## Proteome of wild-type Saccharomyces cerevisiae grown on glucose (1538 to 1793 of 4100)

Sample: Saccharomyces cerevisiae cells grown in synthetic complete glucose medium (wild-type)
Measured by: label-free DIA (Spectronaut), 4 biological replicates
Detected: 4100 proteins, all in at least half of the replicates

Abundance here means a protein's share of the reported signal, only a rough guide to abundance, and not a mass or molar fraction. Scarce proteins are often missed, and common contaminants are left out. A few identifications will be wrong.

1538. Elongation factor 1 alpha-like protein (HBS1) [36 ppm]
1539. Epsin-5 (ENT5) [36 ppm]
1540. Minichromosome maintenance protein 5 (MCM5) [36 ppm]
1541. Prefoldin subunit 2 (GIM4) [36 ppm]
1542. Nucleolar complex-associated protein 3 (NOC3) [36 ppm]
1543. Cytoplasmic 60S subunit biogenesis factor REH1 (REH1) [36 ppm]
1544. Ribosome assembly protein 4 (RSA4) [36 ppm]
1545. Nucleolar pre-ribosomal-associated protein 1 (URB1) [36 ppm]
1546. CDP-diacylglycerol--serine O-phosphatidyltransferase (CHO1) [36 ppm]
1547. ARS-binding factor 1 (ABF1) [36 ppm]
1548. 20S rRNA accumulation protein 4 (TSR4) [36 ppm]
1549. Probable kynurenine--oxoglutarate transaminase BNA3 (BNA3) [36 ppm]
1550. 25S rRNA (adenine(645)-N(1))-methyltransferase (RRP8) [36 ppm]
1551. Putative zinc metalloproteinase YIL108W (YIL108W) [36 ppm]
1552. Vacuolar protein sorting-associated protein 33 (VPS33) [36 ppm]
1553. Cell division control protein 31 (CDC31) [35 ppm]
1554. High-affinity hexose transporter HXT7 (HXT7) [35 ppm]
1555. Ribosomal RNA-processing protein 1 (RRP1) [35 ppm]
1556. Translation machinery-associated protein 17 (TMA17) [35 ppm]
1557. Monothiol glutaredoxin-4 (GRX4) [35 ppm]
1558. Heat shock protein SSA4 (SSA4) [35 ppm]
1559. DNA replication licensing factor MCM6 (MCM6) [35 ppm]
1560. DNA-directed RNA polymerase II subunit RPB4 (RPB4) [35 ppm]
1561. ATP-dependent RNA helicase DBP9 (DBP9) [35 ppm]
1562. Forkhead transcription factor HCM1 (HCM1) [35 ppm]
1563. Uncharacterized protein RSN1 (RSN1) [35 ppm]
1564. Protein GIR2 (GIR2) [35 ppm]
1565. Peroxisomal adenine nucleotide transporter 1 (ANT1) [35 ppm]
1566. Transcription initiation factor IIB (SUA7) [35 ppm]
1567. General negative regulator of transcription subunit 3 (NOT3) [35 ppm]
1568. Thiamine transporter (THI7/NRT1/THI72) [35 ppm]
1569. A-factor-processing enzyme (STE23) [35 ppm]
1570. Vacuolar protein sorting-associated protein 68 (VPS68) [35 ppm]
1571. Serine/threonine-protein kinase RIM11/MSD1 (RIM11) [35 ppm]
1572. SMY2 homolog 2 (SYH1) [35 ppm]
1573. Dolichyl-phosphate-mannose--protein mannosyltransferase 6 (PMT6) [35 ppm]
1574. 6-phosphogluconolactonase-like protein 2 (SOL2) [35 ppm]
1575. mRNA-capping enzyme subunit beta (CET1) [35 ppm]
1576. Aldehyde dehydrogenase [NAD(P)+] 1 (ALD2) [35 ppm]
1577. Chromatin structure-remodeling complex subunit RSC9 (RSC9) [34 ppm]
1578. Glucan endo-1,3-beta-D-glucosidase 1 (DSE4) [34 ppm]
1579. Protein phosphatase 2C homolog 4 (PTC4) [34 ppm]
1580. Glutamate--cysteine ligase (GSH1) [34 ppm]
1581. Cytochrome b-c1 complex subunit Rieske, mitochondrial (RIP1) [34 ppm]
1582. Glutathione-independent glyoxalase HSP31 (HSP31) [34 ppm]
1583. Glutathione peroxidase-like peroxiredoxin 2 (GPX2) [34 ppm]
1584. DNA-directed RNA polymerase III subunit RPC1 (RPO31) [34 ppm]
1585. Cell morphogenesis protein PAG1 (TAO3) [34 ppm]
1586. MICOS complex subunit MIC60 (MIC60) [34 ppm]
1587. Phosphopantetheine adenylyltransferase (CAB4) [34 ppm]
1588. Replication factor C subunit 4 (RFC4) [34 ppm]
1589. Putative mitochondrial cysteine synthase (MCY1) [34 ppm]
1590. ER export of PMA1 protein 1 (EXP1) [34 ppm]
1591. Protein SSO1 (SSO1) [34 ppm]
1592. Uncharacterized protein YPR063C (YPR063C) [34 ppm]
1593. Dynein heavy chain, cytoplasmic (DYN1) [34 ppm]
1594. High-affinity glucose transporter HXT2 (HXT2) [34 ppm]
1595. Probable secreted beta-glucosidase SIM1 (SIM1) [34 ppm]
1596. Repressible alkaline phosphatase (PHO8) [34 ppm]
1597. Sphingosine-1-phosphate lyase (DPL1) [34 ppm]
1598. Signal peptidase complex subunit 2 (SPC2) [34 ppm]
1599. Probable electron transfer flavoprotein-ubiquinone oxidoreductase, mitochondrial (CIR2) [34 ppm]
1600. Condensin complex subunit 1 (YCS4) [34 ppm]
1601. Mitochondrial intermediate peptidase (OCT1) [34 ppm]
1602. Protein PAR32 (PAR32) [34 ppm]
1603. Protein phosphatase 2C homolog 3 (PTC3) [33 ppm]
1604. Respiratory supercomplex factor 2, mitochondrial (RCF2) [33 ppm]
1605. Heat shock protein 70 homolog LHS1 (LHS1) [33 ppm]
1606. DNA ligase 1 (CDC9) [33 ppm]
1607. LAS seventeen-binding protein 1 (LSB1) [33 ppm]
1608. Dolichyl-phosphate beta-glucosyltransferase (ALG5) [33 ppm]
1609. Nucleus export protein BRL1 (BRL1) [33 ppm]
1610. Inclusion body clearance protein IML2 (IML2) [33 ppm]
1611. Copper metallothionein 1-1 (CUP1-1/CUP1-2) [33 ppm]
1612. Ribosome biogenesis ATPase RIX7 (RIX7) [33 ppm]
1613. Damage response protein 1 (DAP1) [33 ppm]
1614. NAD(P)H-hydrate epimerase (NNR1) [33 ppm]
1615. Polyphosphatidylinositol phosphatase INP53 (INP53) [33 ppm]
1616. Exosome complex component SKI6 (SKI6) [33 ppm]
1617. AP-3 complex subunit beta (APL6) [33 ppm]
1618. Protein SOF1 (SOF1) [33 ppm]
1619. Acetyl-CoA hydrolase (ACH1) [33 ppm]
1620. CCR4-associated factor 16 (CAF16) [33 ppm]
1621. Dolichyl-diphosphooligosaccharide--protein glycosyltransferase subunit 3 (OST3) [33 ppm]
1622. Protein KTI12 (KTI12) [33 ppm]
1623. Putative uncharacterized oxidoreductase YGL039W (YGL039W) [33 ppm]
1624. V-type proton ATPase subunit a, Golgi isoform (STV1) [33 ppm]
1625. S-formylglutathione hydrolase (YJL068C) [32 ppm]
1626. Large ribosomal subunit protein uL4m (YML6) [32 ppm]
1627. DNA-directed RNA polymerase III subunit RPC3 (RPC82) [32 ppm]
1628. Mitochondrial import inner membrane translocase subunit TIM16 (PAM16) [32 ppm]
1629. Protein BZZ1 (BZZ1) [32 ppm]
1630. Calcium-transporting ATPase 2 (PMC1) [32 ppm]
1631. Chromatin-remodeling ATPase INO80 (INO80) [32 ppm]
1632. SAGA complex subunit NGG1 (NGG1) [32 ppm]
1633. Coupling of ubiquitin conjugation to ER degradation protein 1 (CUE1) [32 ppm]
1634. Kynurenine formamidase (BNA7) [32 ppm]
1635. Lysophospholipase 1 (PLB1) [32 ppm]
1636. D-3-phosphoglycerate dehydrogenase 1 (SER3) [32 ppm]
1637. Nucleoporin NUP85 (NUP85) [32 ppm]
1638. Ribosome biogenesis protein NSA1 (NSA1) [32 ppm]
1639. Probable ATP-dependent RNA helicase DHR1 (ECM16) [32 ppm]
1640. Ubiquitin-conjugating enzyme E2 6 (UBC6) [32 ppm]
1641. Putative ATP-dependent RNA helicase YLR419W (YLR419W) [32 ppm]
1642. Chromatin structure-remodeling complex protein RSC6 (RSC6) [32 ppm]
1643. 5'-3' exoribonuclease 2 (RAT1) [32 ppm]
1644. UBA domain-containing protein RUP1 (RUP1) [32 ppm]
1645. 20S-pre-rRNA D-site endonuclease NOB1 (NOB1) [32 ppm]
1646. F(1)-ATPase inhibitor STF1, mitochondrial (STF1) [32 ppm]
1647. U3 small nucleolar RNA-associated protein 7 (UTP7) [32 ppm]
1648. Glutathione-specific gamma-glutamylcyclotransferase (GCG1) [32 ppm]
1649. Proteasome chaperone 1 (PBA1) [32 ppm]
1650. Putative pyridoxal reductase (YPR127W) [32 ppm]
1651. Protein DOA1 (DOA1) [32 ppm]
1652. Methylenetetrahydrofolate reductase 1 (MET12) [32 ppm]
1653. Inactive metallocarboxypeptidase ECM14 (ECM14) [32 ppm]
1654. FAD-linked sulfhydryl oxidase ERV2 (ERV2) [32 ppm]
1655. Uncharacterized protein YBR126W-A (YBR126W-A) [32 ppm]
1656. Down-regulator of invasive growth 1 (DIG1) [32 ppm]
1657. Negative cofactor 2 complex subunit alpha (BUR6) [32 ppm]
1658. Exosome complex exonuclease RRP6 (RRP6) [32 ppm]
1659. Mitochondrial outer membrane protein OM45 (OM45) [31 ppm]
1660. E3 ubiquitin-protein ligase TOM1 (TOM1) [31 ppm]
1661. Bud neck protein 5 (BNI5) [31 ppm]
1662. Nucleolar complex protein 2 (NOC2) [31 ppm]
1663. Pheromone-processing carboxypeptidase KEX1 (KEX1) [31 ppm]
1664. Uncharacterized protein YFR016C (YFR016C) [31 ppm]
1665. LETM1 domain-containing protein YLH47, mitochondrial (YLH47) [31 ppm]
1666. ATP-dependent RNA helicase DBP8 (DBP8) [31 ppm]
1667. RNA polymerase II-associated protein 1 (PAF1) [31 ppm]
1668. Pre-rRNA-processing protein TSR2 (TSR2) [31 ppm]
1669. Uncharacterized transporter YDR338C (YDR338C) [31 ppm]
1670. Uncharacterized protein YGR117C (YGR117C) [31 ppm]
1671. Choline transporter (HNM1) [31 ppm]
1672. Peptidyl-prolyl cis-trans isomerase B (CPR2) [31 ppm]
1673. Chromatin structure-remodeling complex subunit RSC4 (RSC4) [31 ppm]
1674. DNA mismatch repair protein MSH6 (MSH6) [31 ppm]
1675. Sterol O-acyltransferase 2 (ARE2) [31 ppm]
1676. Pre-tRNA-processing protein PTA1 (PTA1) [31 ppm]
1677. ATP synthase subunit H, mitochondrial (ATP14) [31 ppm]
1678. tRNA-dihydrouridine(47) synthase [NAD(P)(+)] (DUS3) [31 ppm]
1679. Ceramide synthase LAC1 (LAC1) [31 ppm]
1680. DNA-directed RNA polymerase III subunit RPC5 (RPC37) [31 ppm]
1681. Pre-mRNA leakage protein 39 (PML39) [31 ppm]
1682. D-lactate dehydrogenase [cytochrome] 1, mitochondrial (DLD1) [31 ppm]
1683. Exosome complex component RRP46 (RRP46) [31 ppm]
1684. U3 small nucleolar ribonucleoprotein protein IMP3 (IMP3) [31 ppm]
1685. Exosome complex component RRP42 (RRP42) [31 ppm]
1686. Peroxisomal membrane protein PMP27 (PEX11) [31 ppm]
1687. Ribosome assembly protein 1 (RIA1) [31 ppm]
1688. Translocation protein SEC62 (SEC62) [31 ppm]
1689. Putative oxidoreductase TDA3 (TDA3) [31 ppm]
1690. Adenylate kinase isoenzyme 6 homolog FAP7 (FAP7) [31 ppm]
1691. Mitochondrial import inner membrane translocase subunit TIM10 (TIM10) [30 ppm]
1692. Probable ATP-dependent kinase TDA10 (TDA10) [30 ppm]
1693. Actin-related protein 7 (ARP7) [30 ppm]
1694. LSM complex subunit LSM2 (LSM2) [30 ppm]
1695. Secreted protein CSS1 (CSS1/HPF1) [30 ppm]
1696. U3 small nucleolar ribonucleoprotein protein LCP5 (LCP5) [30 ppm]
1697. LSM1-LSM7 complex subunit LSM1 (LSM1) [30 ppm]
1698. Copper-transporting ATPase (CCC2) [30 ppm]
1699. 6-phosphogluconolactonase 4 (SOL4) [30 ppm]
1700. Flap endonuclease 1 (RAD27) [30 ppm]
1701. Probable di- and tripeptidase DUG2 (DUG2) [30 ppm]
1702. Protein CBP3, mitochondrial (CBP3) [30 ppm]
1703. tRNA (34-2'-O)-methyltransferase regulator RTT10 (RTT10) [30 ppm]
1704. Mannan polymerase I complex VAN1 subunit (VAN1) [30 ppm]
1705. Nuclear protein localization protein 4 (NPL4) [30 ppm]
1706. AP-1 complex subunit beta-1 (APL2) [30 ppm]
1707. tRNA wybutosine-synthesizing protein 3 (TYW3) [30 ppm]
1708. Uncharacterized isomerase YHI9 (YHI9) [30 ppm]
1709. Pantoate--beta-alanine ligase (PAN6) [30 ppm]
1710. Cytochrome c oxidase assembly factor 3, mitochondrial (COA3) [30 ppm]
1711. Pre-rRNA-processing protein ESF2 (ESF2) [30 ppm]
1712. RNA-binding protein SGN1 (SGN1) [30 ppm]
1713. Phosphomevalonate kinase (ERG8) [30 ppm]
1714. SWI/SNF complex subunit SWI3 (SWI3) [30 ppm]
1715. Cytoplasmic 60S subunit biogenesis factor REI1 (REI1) [29 ppm]
1716. Protein phosphatase 2C homolog 7, mitochondrial (PTC7) [29 ppm]
1717. Chromatin structure-remodeling complex subunit RSC2 (RSC2) [29 ppm]
1718. DNA polymerase alpha-binding protein (CTF4) [29 ppm]
1719. Uncharacterized protein YLR363W-A (YLR363W-A) [29 ppm]
1720. Meiotic sister chromatid recombination protein 1 (MSC1) [29 ppm]
1721. Serine/threonine-protein kinase AKL1 (AKL1) [29 ppm]
1722. Shuttling pre-60S factor ECM1 (ECM1) [29 ppm]
1723. mRNA-capping enzyme subunit alpha (CEG1) [29 ppm]
1724. Ubiquitin-conjugating enzyme E2-34 kDa (CDC34) [29 ppm]
1725. Type 1 phosphatases regulator YPI1 (YPI1) [29 ppm]
1726. Chromatin structure-remodeling complex protein RSC58 (RSC58) [29 ppm]
1727. Mitochondrial inner membrane m-AAA protease component YTA10 (AFG3) [29 ppm]
1728. Mitochondrial-processing peptidase subunit alpha (MAS2) [29 ppm]
1729. Serine/threonine-protein kinase HRK1 (HRK1) [29 ppm]
1730. MICOS complex subunit MIC19 (MIC19) [29 ppm]
1731. E3 ubiquitin-protein ligase UBR1 (UBR1) [29 ppm]
1732. Uncharacterized protein YGL159W (YGL159W) [29 ppm]
1733. Protein interacting with Hsp90 1 (PIH1) [29 ppm]
1734. 3-hydroxy-3-methylglutaryl-coenzyme A reductase 2 (HMG2) [29 ppm]
1735. Multiple RNA-binding domain-containing protein 1 (MRD1) [29 ppm]
1736. UBP3-associated protein BRE5 (BRE5) [29 ppm]
1737. Bud site selection protein RAX2 (RAX2) [29 ppm]
1738. Transcriptional regulatory protein DOT6 (DOT6) [29 ppm]
1739. Broad-range acid phosphatase DET1 (DET1) [29 ppm]
1740. Cell cycle protein kinase DBF2 (DBF2) [29 ppm]
1741. Probable thioesterase YBR096W (YBR096W) [29 ppm]
1742. Periodic tryptophan protein 2 (PWP2) [29 ppm]
1743. DNA polymerase epsilon catalytic subunit A (POL2) [29 ppm]
1744. UPF0587 protein YCR090C (YCR090C) [29 ppm]
1745. ATP-dependent RNA helicase DBP7 (DBP7) [29 ppm]
1746. SET domain-containing protein 3 (SET3) [29 ppm]
1747. AP-1-like transcription factor YAP1 (YAP1) [29 ppm]
1748. ER membrane protein complex subunit 4 (EMC4) [29 ppm]
1749. Uncharacterized protein YGL082W (YGL082W) [29 ppm]
1750. Phosphopantothenate--cysteine ligase CAB2 (CAB2) [29 ppm]
1751. Replication factor C subunit 3 (RFC3) [29 ppm]
1752. Leu/Val/Ile amino-acid permease (BAP2) [28 ppm]
1753. Protein CAF40 (CAF40) [28 ppm]
1754. A-agglutinin-binding subunit (AGA2) [28 ppm]
1755. U3 small nucleolar RNA-associated protein 8 (UTP8) [28 ppm]
1756. GTP-binding protein RHO5 (RHO5) [28 ppm]
1757. RNA polymerase-associated protein RTF1 (RTF1) [28 ppm]
1758. Protein SST2 (SST2) [28 ppm]
1759. Cell division control protein 1 (CDC1) [28 ppm]
1760. Probable phosphoglycerate mutase PMU1 (PMU1) [28 ppm]
1761. Uncharacterized protein YGR111W (YGR111W) [28 ppm]
1762. Poly(A) polymerase (PAP1) [28 ppm]
1763. Protein MRG3-like (YKL133C) [28 ppm]
1764. ER-derived vesicles protein ERV41 (ERV41) [28 ppm]
1765. DNA-directed RNA polymerase III subunit RPC2 (RET1) [28 ppm]
1766. MIOREX complex component 1 (MRX1) [28 ppm]
1767. S-adenosyl-L-methionine-dependent tRNA 4-demethylwyosine synthase (TYW1) [28 ppm]
1768. Nucleoporin NUP53 (NUP53) [28 ppm]
1769. ATP-dependent RNA helicase ROK1 (ROK1) [28 ppm]
1770. Bromodomain-containing factor 1 (BDF1) [28 ppm]
1771. Ribose-phosphate pyrophosphokinase 2 (PRS2) [28 ppm]
1772. Sorting nexin-3 (SNX3) [28 ppm]
1773. E4 ubiquitin-protein ligase UFD2 (UFD2) [28 ppm]
1774. GPI transamidase component GPI17 (GPI17) [28 ppm]
1775. Transcription initiation factor IIA subunit 2 (TOA2) [28 ppm]
1776. Serine/threonine-protein kinase SKY1 (SKY1) [28 ppm]
1777. Kelch repeat-containing protein 3 (KEL3) [28 ppm]
1778. MAP-homologous protein 1 (MHP1) [28 ppm]
1779. DNA replication licensing factor MCM4 (MCM4) [28 ppm]
1780. Protein SDS23 (SDS23) [28 ppm]
1781. Importin subunit beta-2 (KAP104) [28 ppm]
1782. Translation initiation factor eIF2B subunit delta (GCD2) [28 ppm]
1783. Lysophosphatidic acid:oleoyl-CoA acyltransferase 1 (LOA1) [28 ppm]
1784. Probable intramembrane protease YKL100C (YKL100C) [28 ppm]
1785. Uncharacterized mitochondrial outer membrane protein YPR098C (YPR098C) [28 ppm]
1786. Golgi to ER traffic protein 1 (GET1) [28 ppm]
1787. Probable alpha-1,6-mannosyltransferase MNN10 (MNN10) [28 ppm]
1788. Holliday junction resolvase YEN1 (YEN1) [27 ppm]
1789. GPI ethanolamine phosphate transferase 1 (MCD4) [27 ppm]
1790. Rotenone-insensitive NADH-ubiquinone oxidoreductase, mitochondrial (NDI1) [27 ppm]
1791. mRNA 3'-end-processing protein RNA14 (RNA14) [27 ppm]
1792. Ergosterol biosynthetic protein 28 (ERG28) [27 ppm]
1793. Nuclear polyadenylated RNA-binding protein 3 (NAB3) [27 ppm]